Felis catus AIF1L, Allograft inflammatory factor 1 like [A0ABI8APK7]

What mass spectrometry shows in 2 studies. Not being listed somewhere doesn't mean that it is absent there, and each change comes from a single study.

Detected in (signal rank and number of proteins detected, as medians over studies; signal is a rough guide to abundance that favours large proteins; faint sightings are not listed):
- oocytes  #1200 of 3200 (1 study)
- renal cortex  #1500 of 2600 (1 study)
- renal medulla  #1700 of 2400 (1 study)